== Laser-microdissected IDO1-low tumour cells from human high-grade serous ovarian carcinoma (rows 1–460 of 6905) ==

Tumour cells with low IDO1 staining were cut by laser microdissection from high-grade serous ovarian carcinoma tissue sections and analysed by label-free mass spectrometry. IDO1 (indoleamine 2,3-dioxygenase 1) breaks down tryptophan into kynurenine, and interferon-gamma can switch it on. IDO1 is usually seen as a tumour enzyme that blunts T-cell attack. In this study, however, interferon-gamma killed ovarian cancer cells through IDO1-driven tryptophan depletion and the integrated stress response, and IDO1 inhibitors promoted cancer cell survival. Tumour expression of IDO1 is patchy, so cells were picked according to its level in situ.

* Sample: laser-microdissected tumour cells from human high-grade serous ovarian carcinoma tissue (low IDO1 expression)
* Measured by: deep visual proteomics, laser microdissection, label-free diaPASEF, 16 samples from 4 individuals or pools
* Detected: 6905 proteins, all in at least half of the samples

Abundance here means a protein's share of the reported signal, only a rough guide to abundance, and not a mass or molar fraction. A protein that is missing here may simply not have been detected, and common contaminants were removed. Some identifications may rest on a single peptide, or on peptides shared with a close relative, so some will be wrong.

H2AX (Histone H2AX): 2.3%; H4C1 (Histone H4): 2.2%; H2BC1 (Histone H2B type 1-A): 1.7%; ENO1 (Alpha-enolase): 1.3%; ACTG1 (Actin, cytoplasmic 2): 1.2%; H3-7 (Histone H3-7): 1.2%; EEF1A1 (Elongation factor 1-alpha 1): 1.1%; PKM (Pyruvate kinase PKM): 1.1%; UBB/UBC (Polyubiquitin-B): 0.86%; HSPA8 (Heat shock cognate 71 kDa protein): 0.82%; KRT19 (Keratin, type I cytoskeletal 19): 0.7%; GAPDH (Glyceraldehyde-3-phosphate dehydrogenase): 0.64%; PRDX6 (Peroxiredoxin-6): 0.63%; KRT8 (Keratin, type II cytoskeletal 8): 0.6%; H3-3A (Histone H3.3): 0.6%; LDHA (L-lactate dehydrogenase A chain): 0.58%; H1-4 (Histone H1.4): 0.55%; TUBB (Tubulin beta chain): 0.54%; S100A6 (Protein S100-A6): 0.51%; YWHAE (14-3-3 protein epsilon): 0.51%; HSP90AB1 (Heat shock protein HSP 90-beta): 0.48%; TUBA1C (Tubulin alpha-1C chain): 0.45%; H2BC12 (Histone H2B type 1-K): 0.45%; KRT18 (Keratin, type I cytoskeletal 18): 0.41%; HSP90AA1 (Heat shock protein HSP 90-alpha): 0.41%; HSPE1 (10 kDa heat shock protein, mitochondrial): 0.4%.
NCL (Nucleolin): 0.38%; PDIA3 (Protein disulfide-isomerase A3): 0.38%; ALDOA (Fructose-bisphosphate aldolase A): 0.37%; HNRNPA2B1 (Heterogeneous nuclear ribonucleoproteins A2/B1): 0.34%; PRDX5 (Peroxiredoxin-5, mitochondrial): 0.34%; CRIP1 (Cysteine-rich protein 1): 0.32%; TRAP1 (Heat shock protein 75 kDa, mitochondrial): 0.31%; HNRNPA1 (Heterogeneous nuclear ribonucleoprotein A1): 0.31%; IDH2 (Isocitrate dehydrogenase [NADP], mitochondrial): 0.3%; RPSA (Small ribosomal subunit protein uS2): 0.3%; LDHB (L-lactate dehydrogenase B chain): 0.3%; HNRNPU (Heterogeneous nuclear ribonucleoprotein U): 0.3%; PPIA (Peptidyl-prolyl cis-trans isomerase A): 0.29%; HSPA5 (Endoplasmic reticulum chaperone BiP): 0.29%; PRDX1 (Peroxiredoxin-1): 0.29%; HSP90B1 (Endoplasmin): 0.28%; HSPA1A/HSPA1B (Heat shock 70 kDa protein 1A): 0.27%; PRDX4 (Peroxiredoxin-4): 0.27%; GSTP1 (Glutathione S-transferase P): 0.26%; PFN1 (Profilin-1): 0.26%; ATP5F1B (ATP synthase F(1) complex subunit beta, mitochondrial): 0.26%; SFPQ (Splicing factor, proline- and glutamine-rich): 0.26%; HLA-A (HLA class I histocompatibility antigen, A alpha chain): 0.25%; PRDX2 (Peroxiredoxin-2): 0.25%; TPI1 (Triosephosphate isomerase): 0.25%; NPM1 (Nucleophosmin): 0.24%.
HLA-DRB1 (HLA class II histocompatibility antigen, DRB1 beta chain): 0.24%; EEF2 (Elongation factor 2): 0.24%; H2BC26 (Histone H2B type 3-B): 0.23%; KRT7 (Keratin, type II cytoskeletal 7): 0.23%; PGK1 (Phosphoglycerate kinase 1): 0.23%; ATP5F1A (ATP synthase F(1) complex subunit alpha, mitochondrial): 0.23%; CALM1/CALM2/CALM3 (Calmodulin-1): 0.22%; HSPB1 (Heat shock protein beta-1): 0.21%; CFL1 (Cofilin-1): 0.21%; TPM3 (Tropomyosin alpha-3 chain): 0.21%; HNRNPC (Heterogeneous nuclear ribonucleoproteins C1/C2): 0.2%; H1-5 (Histone H1.5): 0.2%; MACROH2A1 (Core histone macro-H2A.1): 0.2%; LMNA (Prelamin-A/C): 0.2%; RAN (GTP-binding nuclear protein Ran): 0.19%; SERPINH1 (Serpin H1): 0.19%; UBA1 (Ubiquitin-like modifier-activating enzyme 1): 0.19%; PPA1 (Inorganic pyrophosphatase): 0.19%; SLC25A5 (ADP/ATP translocase 2): 0.19%; H2AC20/H2AC18 (Histone H2A type 2-C): 0.19%; HSPA9 (Stress-70 protein, mitochondrial): 0.19%; AHCY (Adenosylhomocysteinase): 0.17%; SRSF3 (Serine/arginine-rich splicing factor 3): 0.17%; PSME1 (Proteasome activator complex subunit 1): 0.17%; RPL13 (Large ribosomal subunit protein eL13): 0.17%; TAGLN2 (Transgelin-2): 0.17%.
ANXA5 (Annexin A5): 0.16%; RPL23A (Large ribosomal subunit protein uL23): 0.16%; DDX39B (Spliceosome RNA helicase DDX39B): 0.16%; HSPD1 (60 kDa heat shock protein, mitochondrial): 0.16%; MSN (Moesin): 0.16%; VIM (Vimentin): 0.15%; EIF4A1 (Eukaryotic initiation factor 4A-I): 0.15%; HNRNPK (Heterogeneous nuclear ribonucleoprotein K): 0.15%; PPIB (Peptidyl-prolyl cis-trans isomerase B): 0.15%; RPL6 (Large ribosomal subunit protein eL6): 0.15%; RPS8 (Small ribosomal subunit protein eS8): 0.15%; HNRNPH1 (Heterogeneous nuclear ribonucleoprotein H): 0.15%; HNRNPR (Heterogeneous nuclear ribonucleoprotein R): 0.15%; APRT (Adenine phosphoribosyltransferase): 0.15%; CLIC1 (Chloride intracellular channel protein 1): 0.14%; RPS9 (Small ribosomal subunit protein uS4): 0.14%; H2AC21 (Histone H2A type 2-B): 0.14%; RPL27A (Large ribosomal subunit protein uL15): 0.14%; EEF1G (Elongation factor 1-gamma): 0.14%; TUFM (Elongation factor Tu, mitochondrial): 0.14%; RPS13 (Small ribosomal subunit protein uS15): 0.14%; RPS6 (Small ribosomal subunit protein eS6): 0.14%; TXN (Thioredoxin): 0.14%; TKT (Transketolase): 0.14%; PHGDH (D-3-phosphoglycerate dehydrogenase): 0.13%; FBL (rRNA 2'-O-methyltransferase fibrillarin): 0.13%.
GANAB (Neutral alpha-glucosidase AB): 0.13%; RPS18 (Small ribosomal subunit protein uS13): 0.13%; EIF5A (Eukaryotic translation initiation factor 5A-1): 0.13%; ANXA1 (Annexin A1): 0.13%; SELENBP1 (Methanethiol oxidase): 0.13%; XRCC5 (X-ray repair cross-complementing protein 5): 0.13%; ASS1 (Argininosuccinate synthase): 0.13%; S100A11 (Protein S100-A11): 0.13%; CALR (Calreticulin): 0.13%; PARK7 (Parkinson disease protein 7): 0.12%; HBB (Hemoglobin subunit beta): 0.12%; ANXA2 (Annexin A2): 0.12%; RPS4X (Small ribosomal subunit protein eS4, X isoform): 0.12%; RACK1 (Small ribosomal subunit protein RACK1): 0.12%; FUS (RNA-binding protein FUS): 0.12%; CTSD (Cathepsin D): 0.12%; HMGB1 (High mobility group protein B1): 0.12%; RPS28 (Small ribosomal subunit protein eS28): 0.12%; STIP1 (Stress-induced-phosphoprotein 1): 0.12%; RPS3 (Small ribosomal subunit protein uS3): 0.12%; RPL3 (Large ribosomal subunit protein uL3): 0.12%; MYH9 (Myosin-9): 0.12%; AFG2B (ATPase family gene 2 protein homolog B): 0.11%; VCP (Transitional endoplasmic reticulum ATPase): 0.11%; RPS25 (Small ribosomal subunit protein eS25): 0.11%; RPS15A (Small ribosomal subunit protein uS8): 0.11%.
H2AZ1 (Histone H2A.Z): 0.11%; RPL4 (Large ribosomal subunit protein uL4): 0.11%; SRSF6 (Serine/arginine-rich splicing factor 6): 0.11%; RPL7 (Large ribosomal subunit protein uL30): 0.11%; RPL8 (Large ribosomal subunit protein uL2): 0.11%; MDH2 (Malate dehydrogenase, mitochondrial): 0.11%; MVP (Major vault protein): 0.11%; SFN (14-3-3 protein sigma): 0.11%; PDIA6 (Protein disulfide-isomerase A6): 0.11%; SLC25A3 (Solute carrier family 25 member 3): 0.11%; PEBP1 (Phosphatidylethanolamine-binding protein 1): 0.11%; MT-CO2 (Cytochrome c oxidase subunit 2): 0.1%; HLA-DRA (HLA class II histocompatibility antigen, DR alpha chain): 0.1%; YWHAZ (14-3-3 protein zeta/delta): 0.1%; PHB2 (Prohibitin-2): 0.1%; HP1BP3 (Heterochromatin protein 1-binding protein 3): 0.1%; LGALS1 (Galectin-1): 0.1%; RPL14 (Large ribosomal subunit protein eL14): 0.1%; GPI (Glucose-6-phosphate isomerase): 0.1%; APOC3 (Apolipoprotein C-III): 0.1%; EEF1D (Elongation factor 1-delta): 0.1%; PGRMC1 (Membrane-associated progesterone receptor component 1): 0.1%; NME1 (Nucleoside diphosphate kinase A): 0.1%; APEX1 (DNA repair nuclease/redox regulator APEX1): 0.1%; HNRNPA3 (Heterogeneous nuclear ribonucleoprotein A3): 0.1%; CANX (Calnexin): 0.099%.
AHNAK (Neuroblast differentiation-associated protein AHNAK): 0.099%; MIF (Macrophage migration inhibitory factor): 0.099%; RPS26 (Small ribosomal subunit protein eS26): 0.099%; ACTN4 (Alpha-actinin-4): 0.098%; RALY (RNA-binding protein Raly): 0.097%; RPS14 (Small ribosomal subunit protein uS11): 0.097%; PLEC (Plectin): 0.097%; GDI2 (Rab GDP dissociation inhibitor beta): 0.097%; RPS10 (Small ribosomal subunit protein eS10): 0.096%; PHB1 (Prohibitin 1): 0.096%; HLA-C (HLA class I histocompatibility antigen, C alpha chain): 0.095%; HADHB (Trifunctional enzyme subunit beta, mitochondrial): 0.095%; RPL10A (Large ribosomal subunit protein uL1): 0.094%; H1-0 (Histone H1.0): 0.093%; STAT1 (Signal transducer and activator of transcription 1-alpha/beta): 0.093%; P4HB (Protein disulfide-isomerase): 0.092%; RPL31 (Large ribosomal subunit protein eL31): 0.092%; SNRPD2 (Small nuclear ribonucleoprotein Sm D2): 0.091%; AK2 (Adenylate kinase 2, mitochondrial): 0.09%; TRIM28 (Transcription intermediary factor 1-beta): 0.09%; SUB1 (Activated RNA polymerase II transcriptional coactivator p15): 0.09%; RPL38 (Large ribosomal subunit protein eL38): 0.089%; PSMA1 (Proteasome subunit alpha type-1): 0.089%; RPL15 (Large ribosomal subunit protein eL15): 0.088%; CS (Citrate synthase, mitochondrial): 0.087%; SSBP1 (Single-stranded DNA-binding protein, mitochondrial): 0.087%.
PCBP1 (Poly(rC)-binding protein 1): 0.087%; RPS16 (Small ribosomal subunit protein uS9): 0.087%; RAB15 (Ras-related protein Rab-15): 0.086%; MYL6 (Myosin light polypeptide 6): 0.086%; RPL35 (Large ribosomal subunit protein uL29): 0.085%; OAS3 (2'-5'-oligoadenylate synthase 3): 0.085%; CAPN1 (Calpain-1 catalytic subunit): 0.084%; MDH1 (Malate dehydrogenase, cytoplasmic): 0.084%; HP (Haptoglobin): 0.084%; HNRNPD (Heterogeneous nuclear ribonucleoprotein D0): 0.083%; IQGAP1 (Ras GTPase-activating-like protein IQGAP1): 0.082%; RPN1 (Dolichyl-diphosphooligosaccharide--protein glycosyltransferase subunit 1): 0.082%; SNRPD3 (Small nuclear ribonucleoprotein Sm D3): 0.082%; RPL22 (Large ribosomal subunit protein eL22): 0.081%; CSTB (Cystatin-B): 0.081%; PRKCSH (Glucosidase 2 subunit beta): 0.081%; ANP32A (Acidic leucine-rich nuclear phosphoprotein 32 family member A): 0.08%; DHX9 (ATP-dependent RNA helicase A): 0.08%; SET (Protein SET): 0.079%; RAC1 (Ras-related C3 botulinum toxin substrate 1): 0.078%; RBMX (RNA-binding motif protein, X chromosome): 0.078%; DDOST (Dolichyl-diphosphooligosaccharide--protein glycosyltransferase 48 kDa subunit): 0.078%; SNRPGP15/SNRPG (Putative small nuclear ribonucleoprotein G-like protein 15): 0.077%; CAPZA1 (F-actin-capping protein subunit alpha-1): 0.077%; PDIA4 (Protein disulfide-isomerase A4): 0.077%; RAB1A (Ras-related protein Rab-1A): 0.077%.
RPS7 (Small ribosomal subunit protein eS7): 0.076%; IDH1 (Isocitrate dehydrogenase [NADP] cytoplasmic): 0.076%; PRKDC (DNA-dependent protein kinase catalytic subunit): 0.075%; CALU (Calumenin): 0.075%; LGALS3 (Galectin-3): 0.075%; S100A4 (Protein S100-A4): 0.075%; ARF4 (ADP-ribosylation factor 4): 0.075%; TUBB4B (Tubulin beta-4B chain): 0.075%; SNRPB (Small nuclear ribonucleoprotein-associated proteins B and B'): 0.074%; PRDX3 (Thioredoxin-dependent peroxide reductase, mitochondrial): 0.074%; XRCC6 (X-ray repair cross-complementing protein 6): 0.074%; CCT8 (T-complex protein 1 subunit theta): 0.073%; RPL27 (Large ribosomal subunit protein eL27): 0.073%; RPL28 (Large ribosomal subunit protein eL28): 0.072%; PDLIM1 (PDZ and LIM domain protein 1): 0.072%; VDAC2 (Non-selective voltage-gated ion channel VDAC2): 0.072%; GET3 (ATPase GET3): 0.071%; ISG15 (Ubiquitin-like protein ISG15): 0.071%; DDX17 (Probable ATP-dependent RNA helicase DDX17): 0.071%; ILF3 (Interleukin enhancer-binding factor 3): 0.07%; FKBP4 (Peptidyl-prolyl cis-trans isomerase FKBP4): 0.07%; SHMT2 (Serine hydroxymethyltransferase, mitochondrial): 0.07%; SRSF2 (Serine/arginine-rich splicing factor 2): 0.07%; RPL12 (Large ribosomal subunit protein uL11): 0.069%; RPL26 (Large ribosomal subunit protein uL24): 0.069%; RPL19 (Large ribosomal subunit protein eL19): 0.069%.
EPHX1 (Epoxide hydrolase 1): 0.069%; HNRNPL (Heterogeneous nuclear ribonucleoprotein L): 0.068%; PARP1 (Poly [ADP-ribose] polymerase 1): 0.068%; BANF1 (Barrier-to-autointegration factor): 0.068%; MYL12B/MYL12A (Myosin regulatory light chain 12B): 0.068%; RPS19 (Small ribosomal subunit protein eS19): 0.067%; JUP (Junction plakoglobin): 0.067%; SUMO1 (Small ubiquitin-related modifier 1): 0.067%; RPS2 (Small ribosomal subunit protein uS5): 0.067%; IGHG1 (Immunoglobulin heavy constant gamma 1): 0.067%; PFKL (ATP-dependent 6-phosphofructokinase, liver type): 0.067%; ARPC3 (Actin-related protein 2/3 complex subunit 3): 0.066%; MX1 (Interferon-induced GTP-binding protein Mx1): 0.066%; RPS11 (Small ribosomal subunit protein uS17): 0.066%; SNRNP70 (U1 small nuclear ribonucleoprotein 70 kDa): 0.065%; CNDP2 (Cytosolic non-specific dipeptidase): 0.065%; NONO (Non-POU domain-containing octamer-binding protein): 0.065%; HSD17B10 (3-hydroxyacyl-CoA dehydrogenase type-2): 0.065%; BCAM (Basal cell adhesion molecule): 0.065%; LAMP2 (Lysosome-associated membrane glycoprotein 2): 0.064%; RPLP0 (Large ribosomal subunit protein uL10): 0.064%; ISYNA1 (Inositol-3-phosphate synthase 1): 0.064%; FKBP2 (Peptidyl-prolyl cis-trans isomerase FKBP2): 0.064%; STT3A (Dolichyl-diphosphooligosaccharide--protein glycosyltransferase subunit STT3A): 0.063%; PSME2 (Proteasome activator complex subunit 2): 0.063%; ACP1 (Low molecular weight phosphotyrosine protein phosphatase): 0.063%.
HNRNPM (Heterogeneous nuclear ribonucleoprotein M): 0.063%; PCBP2 (Poly(rC)-binding protein 2): 0.062%; GAK (Cyclin-G-associated kinase): 0.062%; AKR1E2 (1,5-anhydro-D-fructose reductase): 0.062%; RPS20 (Small ribosomal subunit protein uS10): 0.062%; DSP (Desmoplakin): 0.062%; TAPBP (Tapasin): 0.062%; TPM4 (Tropomyosin alpha-4 chain): 0.062%; ALDH2 (Aldehyde dehydrogenase, mitochondrial): 0.061%; LAP3 (Cytosol aminopeptidase): 0.061%; NUMA1 (Nuclear mitotic apparatus protein 1): 0.061%; FUBP1 (Far upstream element-binding protein 1): 0.061%; SOD2 (Superoxide dismutase [Mn], mitochondrial): 0.061%; LMNB1 (Lamin-B1): 0.061%; DAD1 (Dolichyl-diphosphooligosaccharide--protein glycosyltransferase subunit DAD1): 0.06%; PML (Protein PML): 0.06%; RPL32 (Large ribosomal subunit protein eL32): 0.06%; PSMB1 (Proteasome subunit beta type-1): 0.06%; HYOU1 (Hypoxia up-regulated protein 1): 0.059%; ARF5 (ADP-ribosylation factor 5): 0.059%; RAB6A (Ras-related protein Rab-6A): 0.059%; PSMC3 (26S proteasome regulatory subunit 6A): 0.059%; PSMA4 (Proteasome subunit alpha type-4): 0.059%; RAD23B (UV excision repair protein RAD23 homolog B): 0.059%; ORM1 (Alpha-1-acid glycoprotein 1): 0.058%; RPL7A (Large ribosomal subunit protein eL8): 0.058%.
GOT2 (Aspartate aminotransferase, mitochondrial): 0.058%; PSMA3 (Proteasome subunit alpha type-3): 0.058%; U2AF2 (Splicing factor U2AF 65 kDa subunit): 0.058%; NIPSNAP2 (Protein NipSnap homolog 2): 0.058%; SRSF7 (Serine/arginine-rich splicing factor 7): 0.058%; RCC2 (Protein RCC2): 0.058%; ARF3/ARF1 (ADP-ribosylation factor 3): 0.057%; RBBP7 (Histone-binding protein RBBP7): 0.057%; RPL23 (Large ribosomal subunit protein uL14): 0.057%; SRSF1 (Serine/arginine-rich splicing factor 1): 0.057%; PA2G4 (Proliferation-associated protein 2G4): 0.057%; GLO1 (Lactoylglutathione lyase): 0.057%; PABPC1 (Polyadenylate-binding protein 1): 0.057%; TCP1 (T-complex protein 1 subunit alpha): 0.056%; CBR1 (Carbonyl reductase [NADPH] 1): 0.056%; ARPC4 (Actin-related protein 2/3 complex subunit 4): 0.056%; LMAN2 (Vesicular integral-membrane protein VIP36): 0.055%; CYCS (Cytochrome c): 0.055%; RCN1 (Reticulocalbin-1): 0.055%; FLNA (Filamin-A): 0.055%; RCC1 (Regulator of chromosome condensation): 0.055%; SSR4 (Translocon-associated protein subunit delta): 0.055%; ATP1A1 (Sodium/potassium-transporting ATPase subunit alpha-1): 0.055%; HLA-B (HLA class I histocompatibility antigen, B alpha chain): 0.054%; MTCH2 (Mitochondrial carrier homolog 2): 0.054%; HDGF (Hepatoma-derived growth factor): 0.054%.
DLST (Dihydrolipoyllysine-residue succinyltransferase component of 2-oxoglutarate dehydrogenase complex, mitochondrial): 0.054%; NUCKS1 (Nuclear ubiquitous casein and cyclin-dependent kinase substrate 1): 0.054%; SERPINA1 (Alpha-1-antitrypsin): 0.054%; GNAI2 (Guanine nucleotide-binding protein G(i) subunit alpha-2): 0.053%; HNRNPF (Heterogeneous nuclear ribonucleoprotein F): 0.053%; SAMHD1 (Deoxynucleoside triphosphate triphosphohydrolase SAMHD1): 0.053%; NASP (Nuclear autoantigenic sperm protein): 0.053%; RPLP2 (Large ribosomal subunit protein P2): 0.053%; DDT (D-dopachrome decarboxylase): 0.053%; RPL18A (Large ribosomal subunit protein eL20): 0.053%; RPS3A (Small ribosomal subunit protein eS1): 0.052%; GART (Trifunctional purine biosynthetic protein adenosine-3): 0.052%; WDR1 (WD repeat-containing protein 1): 0.052%; FKBP3 (Peptidyl-prolyl cis-trans isomerase FKBP3): 0.052%; SLC2A1 (Solute carrier family 2, facilitated glucose transporter member 1): 0.052%; PPA2 (Inorganic pyrophosphatase 2, mitochondrial): 0.052%; EEF1B2 (Elongation factor 1-beta): 0.052%; GNB2 (Guanine nucleotide-binding protein G(I)/G(S)/G(T) subunit beta-2): 0.052%; CSE1L (Exportin-2): 0.052%; VCL (Vinculin): 0.052%; RPL34 (Large ribosomal subunit protein eL34): 0.052%; RPL9 (Large ribosomal subunit protein uL6): 0.051%; ARL6IP5 (PRA1 family protein 3): 0.051%; CTNNA1 (Catenin alpha-1): 0.051%; COX5A (Cytochrome c oxidase subunit 5A, mitochondrial): 0.051%; OTUB1 (Ubiquitin thioesterase OTUB1): 0.051%.
ATP5F1C (ATP synthase F(1) complex subunit gamma, mitochondrial): 0.051%; CCDC6 (Coiled-coil domain-containing protein 6): 0.051%; PGLS (6-phosphogluconolactonase): 0.051%; ACAT1 (Acetyl-CoA acetyltransferase, mitochondrial): 0.051%; ARHGDIA (Rho GDP-dissociation inhibitor 1): 0.05%; TXNDC5 (Thioredoxin domain-containing protein 5): 0.05%; TF (Serotransferrin): 0.05%; API5 (Apoptosis inhibitor 5): 0.05%; HNRNPDL (Heterogeneous nuclear ribonucleoprotein D-like): 0.05%; YWHAB (14-3-3 protein beta/alpha): 0.05%; ATP5PB (ATP synthase peripheral stalk subunit b, mitochondrial): 0.05%; GATD3 (Glutamine amidotransferase-like class 1 domain-containing protein 3, mitochondrial): 0.05%; ANXA7 (Annexin A7): 0.049%; DLAT (Dihydrolipoyllysine-residue acetyltransferase component of pyruvate dehydrogenase complex, mitochondrial): 0.049%; PTGES3 (Prostaglandin E synthase 3): 0.049%; YWHAG (14-3-3 protein gamma): 0.049%; PDIA5 (Protein disulfide-isomerase A5): 0.049%; IMPDH2 (Inosine-5'-monophosphate dehydrogenase 2): 0.049%; TMED9 (Transmembrane emp24 domain-containing protein 9): 0.049%; SSRP1 (FACT complex subunit SSRP1): 0.049%; ILF2 (Interleukin enhancer-binding factor 2): 0.049%; LRPPRC (Leucine-rich PPR motif-containing protein, mitochondrial): 0.048%; GSS (Glutathione synthetase): 0.048%; CTNND1 (Catenin delta-1): 0.048%; RHOA (Transforming protein RhoA): 0.048%; PSMB2 (Proteasome subunit beta type-2): 0.048%.
CTSB (Cathepsin B): 0.048%; CCT6A (T-complex protein 1 subunit zeta): 0.048%; DARS1 (Aspartate--tRNA ligase, cytoplasmic): 0.048%; CAND1 (Cullin-associated NEDD8-dissociated protein 1): 0.047%; PDHA1 (Pyruvate dehydrogenase E1 component subunit alpha, somatic form, mitochondrial): 0.047%; ARPC2 (Actin-related protein 2/3 complex subunit 2): 0.047%; SND1 (Staphylococcal nuclease domain-containing protein 1): 0.047%; RBM39 (RNA-binding protein 39): 0.047%; TMSB4X (Thymosin beta-4): 0.047%; SUPT16H (FACT complex subunit SPT16): 0.047%; PPP1CA (Serine/threonine-protein phosphatase PP1-alpha catalytic subunit): 0.047%; LASP1 (LIM and SH3 domain protein 1): 0.047%; SOD1 (Superoxide dismutase [Cu-Zn]): 0.047%; ATIC (Bifunctional purine biosynthesis protein ATIC): 0.047%; HNRNPA0 (Heterogeneous nuclear ribonucleoprotein A0): 0.047%; RPN2 (Dolichyl-diphosphooligosaccharide--protein glycosyltransferase subunit 2): 0.046%; UBE2N (Ubiquitin-conjugating enzyme E2 N): 0.046%; CAPG (Macrophage-capping protein): 0.046%; GMPS (GMP synthase [glutamine-hydrolyzing]): 0.046%; RPL21 (Large ribosomal subunit protein eL21): 0.046%; RPL18 (Large ribosomal subunit protein eL18): 0.046%; NME2 (Nucleoside diphosphate kinase B): 0.046%; FABP5 (Fatty acid-binding protein 5): 0.046%; RPL24 (Large ribosomal subunit protein eL24): 0.046%; KIAA1217 (Sickle tail protein homolog): 0.045%; CPNE3 (Copine-3): 0.045%.
CAP1 (Adenylyl cyclase-associated protein 1): 0.045%; CD74 (HLA class II histocompatibility antigen gamma chain): 0.045%; HDAC1 (Histone deacetylase 1): 0.045%; COPA (Coatomer subunit alpha): 0.045%; TALDO1 (Transaldolase): 0.045%; U2AF1 (Splicing factor U2AF 35 kDa subunit): 0.044%; SF3B2 (Splicing factor 3B subunit 2): 0.044%; THRAP3 (Thyroid hormone receptor-associated protein 3): 0.044%; USP14 (Ubiquitin carboxyl-terminal hydrolase 14): 0.044%; ANXA11 (Annexin A11): 0.044%; CUTA (Protein CutA): 0.044%; ERP44 (Endoplasmic reticulum resident protein 44): 0.044%; RARS1 (Arginine--tRNA ligase, cytoplasmic): 0.043%; ATP5PO (ATP synthase peripheral stalk subunit OSCP, mitochondrial): 0.043%; AARS1 (Alanine--tRNA ligase, cytoplasmic): 0.043%; HNRNPH3 (Heterogeneous nuclear ribonucleoprotein H3): 0.043%; COPB2 (Coatomer subunit beta'): 0.043%; EIF4A3 (Eukaryotic initiation factor 4A-III): 0.043%; KHSRP (Far upstream element-binding protein 2): 0.043%; RPL11 (Large ribosomal subunit protein uL5): 0.043%; CCT4 (T-complex protein 1 subunit delta): 0.043%; CSRP1 (Cysteine and glycine-rich protein 1): 0.043%; RPL10 (Large ribosomal subunit protein uL16): 0.043%; TMPO (Lamina-associated polypeptide 2, isoforms beta/gamma): 0.043%; RNH1 (Ribonuclease inhibitor): 0.042%; STMN1 (Stathmin): 0.042%.
DUT (Deoxyuridine 5'-triphosphate nucleotidohydrolase, mitochondrial): 0.042%; GSTO1 (Glutathione S-transferase omega-1): 0.042%; MGST2 (Microsomal glutathione S-transferase 2): 0.042%; PDXK (Pyridoxal kinase): 0.042%; TAP2 (Antigen peptide transporter 2): 0.042%; KCTD12 (BTB/POZ domain-containing protein KCTD12): 0.041%; CCT5 (T-complex protein 1 subunit epsilon): 0.041%; KATNAL2 (Katanin p60 ATPase-containing subunit A-like 2): 0.041%; RAB7A (Ras-related protein Rab-7a): 0.041%; SERPINB6 (Serpin B6): 0.041%; NOP56 (Nucleolar protein 56): 0.041%; LGALS3BP (Galectin-3-binding protein): 0.041%; RAB5B (Ras-related protein Rab-5B): 0.041%; RUVBL1 (RuvB-like 1): 0.041%; PTBP1 (Polypyrimidine tract-binding protein 1): 0.041%; RPL30 (Large ribosomal subunit protein eL30): 0.041%; HNRNPUL2 (Heterogeneous nuclear ribonucleoprotein U-like protein 2): 0.041%; PAFAH1B1 (Platelet-activating factor acetylhydrolase IB subunit beta): 0.041%; PSMC1 (26S proteasome regulatory subunit 4): 0.041%; FTL (Ferritin light chain): 0.04%; CTTN (Src substrate cortactin): 0.04%; RAB11B (Ras-related protein Rab-11B): 0.04%; PDCD4 (Programmed cell death protein 4): 0.04%; SNCG (Gamma-synuclein): 0.04%; SARNP (SAP domain-containing ribonucleoprotein): 0.04%; LAMP1 (Lysosome-associated membrane glycoprotein 1): 0.04%.
GPD2 (Glycerol-3-phosphate dehydrogenase, mitochondrial): 0.04%; LSM3 (U6 snRNA-associated Sm-like protein LSm3): 0.04%; PTGS1 (Prostaglandin G/H synthase 1): 0.04%; GSN (Gelsolin): 0.039%; XPO1 (Exportin-1): 0.039%; CRIP2 (Cysteine-rich protein 2): 0.039%; CCT3 (T-complex protein 1 subunit gamma): 0.039%; NOP2 (28S rRNA (cytosine(4447)-C(5))-methyltransferase): 0.039%; RPL35A (Large ribosomal subunit protein eL33): 0.039%; IGKC (Immunoglobulin kappa constant): 0.039%; SLC25A24 (Mitochondrial adenyl nucleotide antiporter SLC25A24): 0.039%; CAPZB (F-actin-capping protein subunit beta): 0.039%; SNRPD1 (Small nuclear ribonucleoprotein Sm D1): 0.039%; ATP1B1 (Sodium/potassium-transporting ATPase subunit beta-1): 0.039%; PAFAH1B3 (Platelet-activating factor acetylhydrolase IB subunit alpha1): 0.039%; PSMA5 (Proteasome subunit alpha type-5): 0.039%; G3BP1 (Ras GTPase-activating protein-binding protein 1): 0.038%; CLTC (Clathrin heavy chain 1): 0.038%.

Histones, glycolytic enzymes such as ENO1, PKM, GAPDH, LDHA and ALDOA, and the simple-epithelial keratins KRT8, KRT18 and KRT19 lead the list, as expected for carcinoma cells. Chaperones of the cytosol, ER and mitochondria are also prominent. The serous ovarian cancer marker FOLR1 is detected, at a lower level. Values are shares of total protein intensity, not absolute amounts. The 16 replicates come from 4 individuals.